**CTHT_0011770 – 40S ribosomal protein s9-like protein in Chaetomium thermophilum [G0S0Z4]**

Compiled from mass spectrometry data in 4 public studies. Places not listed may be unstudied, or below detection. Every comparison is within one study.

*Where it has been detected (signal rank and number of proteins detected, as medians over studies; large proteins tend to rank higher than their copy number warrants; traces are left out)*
* cultured cells; #87 of 5000 (1 study)
* mycelium; #600 of 3700 (1 study)

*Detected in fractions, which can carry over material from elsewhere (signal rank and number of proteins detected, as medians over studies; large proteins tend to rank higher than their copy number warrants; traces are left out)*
* cultured cells, high-molecular-weight SEC fractions; #10 of 3000 (1 study)

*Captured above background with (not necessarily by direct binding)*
* IgG-Sepharose TAP pull-outs from mycelium of Chaetomium thermophilum | Naa15 pull-down vs untagged wild-type control | 4.3-fold (n=3)